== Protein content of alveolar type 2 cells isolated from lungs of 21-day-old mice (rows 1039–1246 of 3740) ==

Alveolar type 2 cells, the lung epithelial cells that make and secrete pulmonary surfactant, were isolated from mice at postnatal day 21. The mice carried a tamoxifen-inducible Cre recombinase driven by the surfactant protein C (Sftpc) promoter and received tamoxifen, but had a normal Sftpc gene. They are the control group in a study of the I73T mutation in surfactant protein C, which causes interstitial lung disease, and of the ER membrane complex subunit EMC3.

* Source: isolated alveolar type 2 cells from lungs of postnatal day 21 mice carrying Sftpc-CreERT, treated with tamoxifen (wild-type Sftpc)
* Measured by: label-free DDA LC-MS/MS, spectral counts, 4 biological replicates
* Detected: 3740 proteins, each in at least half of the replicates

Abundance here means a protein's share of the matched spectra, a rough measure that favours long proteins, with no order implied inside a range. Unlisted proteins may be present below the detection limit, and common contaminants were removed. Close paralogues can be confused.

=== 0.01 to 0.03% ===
Phosphatidylserine lipase ABHD16A (Abhd16a) [Q9Z1Q2]; Acyl-coenzyme A oxidase-like protein (Acoxl) [Q9DBS4]; Lysophosphatidic acid phosphatase type 6 (Acp6) [Q8BP40]; Gamma-adducin (Add3) [Q9QYB5]; Adenylosuccinate synthetase isozyme 1 (Adss1) [P28650]; Aminoacyl tRNA synthase complex-interacting multifunctional protein 1 (Aimp1) [P31230]; Succinate-semialdehyde dehydrogenase, mitochondrial (Aldh5a1) [Q8BWF0]; THO complex subunit 4 (Alyref) [O08583]; AP-1 complex subunit mu-2 (Ap1m2) [Q9WVP1]; AP-2 complex subunit alpha-2 (Ap2a2) [P17427]; AP-3 complex subunit delta-1 (Ap3d1) [O54774]; AP-3 complex subunit mu-1 (Ap3m1) [Q9JKC8]; Acylamino-acid-releasing enzyme (Apeh) [Q8R146]; Actin-related protein 2/3 complex subunit 4 (Arpc4) [P59999]; Argininosuccinate synthase (Ass1) [P16460]; ATPase family AAA domain-containing protein 3A (Atad3a) [Q925I1]; Endoplasmic reticulum transmembrane helix translocase (Atp13a1) [Q9EPE9]; V-type proton ATPase 116 kDa subunit a 1 (Atp6v0a1) [Q9Z1G4]; V-type proton ATPase subunit C 1 (Atp6v1c1) [Q9Z1G3]; V-type proton ATPase subunit E 1 (Atp6v1e1) [P50518]; Large proline-rich protein BAG6 (Bag6) [Q9Z1R2]; Biliverdin reductase A (Blvra) [Q9CY64]; Calcyclin-binding protein (Cacybp) [Q9CXW3].
Calcium/calmodulin-dependent protein kinase type II subunit delta (Camk2d) [Q6PHZ2]; F-actin-capping protein subunit alpha-1 (Capza1) [P47753]; Peripheral plasma membrane protein CASK (Cask) [O70589]; Caspase-6 (Casp6) [O08738]; Caveolae-associated protein 2 (Cavin2) [Q63918]; Caveolae-associated protein 3 (Cavin3) [Q91VJ2]; Chromobox protein homolog 3 (Cbx3) [P23198]; Platelet glycoprotein 4 (Cd36) [Q08857]; Cell division control protein 42 homolog (Cdc42) [P60766]; Serine/threonine-protein kinase MRCK beta (Cdc42bpb) [Q7TT50]; Cell division cycle 5-like protein (Cdc5l) [Q6A068]; CUGBP Elav-like family member 1 (Celf1) [P28659]; Chloride intracellular channel protein 3 (Clic3) [Q9D7P7]; Clathrin light chain B (Cltb) [Q6IRU5]; CCHC-type zinc finger nucleic acid binding protein (Cnbp) [P53996]; 2',3'-cyclic-nucleotide 3'-phosphodiesterase (Cnp) [P16330]; Coatomer subunit epsilon (Cope) [O89079]; COP9 signalosome complex subunit 2 (Cops2) [P61202]; Oxygen-dependent coproporphyrinogen-III oxidase, mitochondrial (Cpox) [P36552]; Adapter molecule crk (Crk) [Q64010]; Lambda-crystallin homolog (Cryl1) [Q99KP3]; Cysteine and glycine-rich protein 2 (Csrp2) [P97314]; Lysosomal protective protein (Ctsa) [P16675].
Pro-cathepsin H (Ctsh) [P49935]; Cullin-4A (Cul4a) [Q3TCH7]; Cytochrome c1, heme protein, mitochondrial (Cyc1) [Q9D0M3]; Protein DDI1 homolog 2 (Ddi2) [A2ADY9]; D-dopachrome decarboxylase (Ddt) [O35215]; ATP-dependent RNA helicase DDX19A (Ddx19a) [Q61655]; Probable ATP-dependent RNA helicase DDX23 (Ddx23) [D3Z0M9]; Dehydrogenase/reductase SDR family member 1 (Dhrs1) [Q99L04]; H/ACA ribonucleoprotein complex subunit DKC1 (Dkc1) [Q9ESX5]; Dihydrolipoyllysine-residue acetyltransferase component of pyruvate dehydrogenase complex, mitochondrial (Dlat) [Q8BMF4]; Dynein, axonemal, heavy chain 9 (Dnah9) [B1AR51]; DnaJ homolog subfamily A member 2 (Dnaja2) [Q9QYJ0]; DnaJ homolog subfamily C member 7 (Dnajc7) [Q9QYI3]; Dedicator of cytokinesis protein 1 (Dock1) [Q8BUR4]; Dedicator of cytokinesis protein 7 (Dock7) [Q8R1A4]; Cytoplasmic dynein 1 intermediate chain 2 (Dync1i2) [O88487]; Enoyl-CoA delta isomerase 2 (Eci2) [Q9WUR2]; Eukaryotic translation initiation factor 4B (Eif4b) [Q8BGD9]; Eukaryotic translation initiation factor 4 gamma 2 (Eif4g2) [Q62448]; Eukaryotic translation initiation factor 5 (Eif5) [P59325]; Band 4.1-like protein 1 (Epb41l1) [Q9Z2H5]; Band 4.1-like protein 2 (Epb41l2) [O70318]; Epidermal growth factor receptor kinase substrate 8-like protein 1 (Eps8l1) [Q8R5F8].
Enhancer of rudimentary homolog (Erh) [P84089]; Endoplasmic reticulum resident protein 29 (Erp29) [P57759]; Extended synaptotagmin-2 (Esyt2) [Q3TZZ7]; Phenylalanine--tRNA ligase alpha subunit (Farsa) [Q8C0C7]; Farnesyl pyrophosphate synthase (Fdps) [Q920E5]; Flotillin-2 (Flot2) [Q60634]; Galactokinase (Galk1) [Q9R0N0]; Glycerophosphodiester phosphodiesterase 1 (Gde1) [Q9JL56]; ADP-ribosylation factor-binding protein GGA1 (Gga1) [Q8R0H9]; Guanine nucleotide-binding protein subunit alpha-11 (Gna11) [P21278]; Guanine nucleotide-binding protein G(s) subunit alpha isoforms XLas (Gnas) [Q6R0H7]; Golgi reassembly-stacking protein 2 (Gorasp2) [Q99JX3]; Eukaryotic peptide chain release factor GTP-binding subunit ERF3A (Gspt1) [Q8R050]; Histone H1.3 (H1-3) [P43277]; Histone H2A.J (H2aj) [Q8R1M2]; Hepatocyte growth factor-regulated tyrosine kinase substrate (Hgs) [Q99LI8]; Non-histone chromosomal protein HMG-14 (Hmgn1) [P18608]; Non-histone chromosomal protein HMG-17 (Hmgn2) [P09602]; High mobility group nucleosome-binding domain-containing protein 5 (Hmgn5) [Q9JL35]; Basement membrane-specific heparan sulfate proteoglycan core protein (Hspg2) [Q05793]; Hydroxylysine kinase (Hykk) [Q5U5V2]; Intraflagellar transport protein 140 homolog (Ift140) [E9PY46]; Interferon regulatory factor 2-binding protein 2 (Irf2bp2) [E9Q1P8].
KN motif and ankyrin repeat domain-containing protein 2 (Kank2) [Q8BX02]; Laminin subunit beta-1 (Lamb1) [P02469]; Lysosome-associated membrane glycoprotein 2 (Lamp2) [P17047]; Galectin-3 (Lgals3) [P16110]; Lanosterol synthase (Lss) [Q8BLN5]; Luc7-like protein 3 (Luc7l3) [Q5SUF2]; Microtubule-associated protein RP/EB family member 2 (Mapre2) [Q8R001]; Muscleblind-like protein 1 (Mbnl1) [Q9JKP5]; Myotrophin (Mtpn) [P62774]; Myelin expression factor 2 (Myef2) [Q8C854]; MYG1 exonuclease (Myg1) [Q9JK81]; N-alpha-acetyltransferase 15, NatA auxiliary subunit (Naa15) [Q80UM3]; Nascent polypeptide-associated complex subunit alpha, muscle-specific form (Naca) [P70670]; N-acetylneuraminate-9-phosphate synthase (Nans) [Q99J77]; Gamma-soluble NSF attachment protein (Napg) [Q9CWZ7]; Nuclear receptor coactivator 5 (Ncoa5) [Q91W39]; Cysteine desulfurase (Nfs1) [Q9Z1J3]; Nidogen-1 (Nid1) [P10493]; Homeobox protein Nkx-2.1 (Nkx2-1) [P50220]; Nucleoside diphosphate kinase B (Nme2) [Q01768]; Nucleoside diphosphate kinase homolog 7 (Nme7) [Q9QXL8]; Nardilysin (Nrdc) [Q8BHG1]; Nuclear pore complex protein Nup153 (Nup153) [E9Q3G8].
Nuclear pore complex protein Nup160 (Nup160) [Q9Z0W3]; MKIAA0225 protein (Nup205) [Q6ZQG1]; Nuclear pore complex protein Nup98-Nup96 (Nup98) [Q6PFD9]; UDP-N-acetylglucosamine--peptide N-acetylglucosaminyltransferase 110 kDa subunit (Ogt) [Q8CGY8]; Protein kinase C and casein kinase II substrate protein 3 (Pacsin3) [Q99JB8]; Platelet-activating factor acetylhydrolase IB subunit alpha1 (Pafah1b3) [Q61205]; Serine/threonine-protein kinase PAK 2 (Pak2) [Q8CIN4]; PALM2-AKAP2 fusion protein (Pakap) [O54931]; Protein polybromo-1 (Pbrm1) [Q8BSQ9]; Proliferating cell nuclear antigen (Pcna) [P17918]; Pyruvate dehydrogenase protein X component, mitochondrial (Pdhx) [Q8BKZ9]; Membrane-associated progesterone receptor component 2 (Pgrmc2) [Q80UU9]; CDP-diacylglycerol--glycerol-3-phosphate 3-phosphatidyltransferase, mitochondrial (Pgs1) [Q8BHF7]; Phospholipase A-2-activating protein (Plaa) [P27612]; Pinin (Pnn) [O35691]; Inorganic pyrophosphatase 2, mitochondrial (Ppa2) [Q91VM9]; Serine/threonine-protein phosphatase 2A catalytic subunit beta isoform (Ppp2cb) [P62715]; Thioredoxin-dependent peroxide reductase, mitochondrial (Prdx3) [P20108]; Protein arginine N-methyltransferase 1 (Prmt1) [Q9JIF0]; Pre-mRNA-processing factor 40 homolog A (Prpf40a) [Q9R1C7]; PC4 and SFRS1-interacting protein (Psip1) [Q99JF8]; 26S proteasome non-ATPase regulatory subunit 7 (Psmd7) [P26516]; 26S proteasome non-ATPase regulatory subunit 8 (Psmd8) [Q9CX56].
Paraspeckle component 1 (Pspc1) [Q8R326]; Prostaglandin reductase-3 (Ptgr3) [Q8BGC4]; Tyrosine-protein phosphatase non-receptor type 13 (Ptpn13) [Q64512]; Ester hydrolase C11orf54 homolog (Q91V76); Dihydropteridine reductase (Qdpr) [Q8BVI4]; Ras-related protein Rab-18 (Rab18) [P35293]; Ras-related protein Rab-5C (Rab5c) [P35278]; Ras-related protein Rab-6A (Rab6a) [P35279]; Ran-specific GTPase-activating protein (Ranbp1) [P34022]; RNA-binding protein 25 (Rbm25) [B2RY56]; Retinol-binding protein 1 (Rbp1) [Q00915]; Rho-associated protein kinase 2 (Rock2) [P70336]; Large ribosomal subunit protein eL15 (Rpl15) [Q9CZM2]; Large ribosomal subunit protein eL18 (Rpl18) [P35980]; Large ribosomal subunit protein eL21 (Rpl21) [O09167]; Large ribosomal subunit protein eL22 (Rpl22) [P67984]; Large ribosomal subunit protein eL34 (Rpl34) [Q9D1R9]; Large ribosomal subunit protein eL36 (Rpl36) [P47964]; Large ribosomal subunit protein eL38 (Rpl38) [Q9JJI8]; Large ribosomal subunit protein uL6 (Rpl9) [P51410]; Small ribosomal subunit protein eS10 (Rps10) [P63325]; Small ribosomal subunit protein eS24 (Rps24) [P62849]; Small ribosomal subunit protein eS25 (Rps25) [P62852].
Protein S100-A11 (S100a11) [P50543]; Protein S100-A9 (S100a9) [P31725]; Specifically androgen-regulated gene protein (Sarg) [Q8BI29]; Ribosome maturation protein SBDS (Sbds) [P70122]; Scinderin (Scin) [Q60604]; SEC14-like protein 2 (Sec14l2) [Q99J08]; Vesicle-trafficking protein SEC22b (Sec22b) [O08547]; Protein transport protein Sec23A (Sec23a) [Q01405]; Septin-11 (Septin11) [Q8C1B7]; Septin-2 (Septin2) [P42208]; SERPINE1 mRNA-binding protein 1 (Serbp1) [Q9CY58]; 14-3-3 protein sigma (Sfn) [O70456]; Pulmonary surfactant-associated protein D (Sftpd) [P50404]; Sideroflexin-1 (Sfxn1) [Q99JR1]; Sideroflexin-2 (Sfxn2) [Q925N2]; Sphingosine-1-phosphate lyase 1 (Sgpl1) [Q8R0X7]; S-phase kinase-associated protein 1 (Skp1) [Q9WTX5]; Solute carrier family 25 member 35 (Slc25a35) [Q5SWT3]; Sarcolemmal membrane-associated protein (Slmap) [Q3URD3]; U1 small nuclear ribonucleoprotein A (Snrpa) [Q62189]; Small nuclear ribonucleoprotein Sm D2 (Snrpd2) [P62317]; Sorting nexin-5 (Snx5) [Q9D8U8]; Superoxide dismutase [Mn], mitochondrial (Sod2) [P09671].
Protein SON (Son) [Q9QX47]; Spermatogenesis-associated protein 6 (Spata6) [Q3U6K5]; Signal peptidase complex subunit 2 (Spcs2) [Q9CYN2]; Proto-oncogene tyrosine-protein kinase Src (Src) [P05480]; Serine/arginine-rich splicing factor 5 (Srsf5) [O35326]; Serine/arginine-rich splicing factor 6 (Srsf6) [Q3TWW8]; Serine/arginine-rich splicing factor 7 (Srsf7) [Q8BL97]; Syntaxin-binding protein 3 (Stxbp3) [Q60770]; Activated RNA polymerase II transcriptional coactivator p15 (Sub1) [P11031]; Supervillin (Svil) [Q8K4L3]; Treacle protein (Tcof1) [O08784]; Transmembrane 9 superfamily member 2 (Tm9sf2) [P58021]; Transmembrane emp24 domain-containing protein 7 (Tmed7) [D3YZZ5]; Thymosin beta-4 (Tmsb4x) [P20065]; Tumor protein D54 (Tpd52l2) [Q9CYZ2]; Tripartite motif-containing protein 3 (Trim3) [Q9R1R2]; U2 snRNP-associated SURP motif-containing protein (U2surp) [Q6NV83]; Ubiquitin-conjugating enzyme E2 L3 (Ube2l3) [P68037]; Ubiquitin-conjugating enzyme E2 N (Ube2n) [P61089]; Ubiquitin carboxyl-terminal hydrolase isozyme L3 (Uchl3) [Q9JKB1]; Ubiquitin carboxyl-terminal hydrolase 14 (Usp14) [Q9JMA1]; Vesicle-associated membrane protein-associated protein B (Vapb) [Q9QY76]; Vasodilator-stimulated phosphoprotein (Vasp) [P70460].
von Willebrand factor A domain-containing protein 8 (Vwa8) [Q8CC88].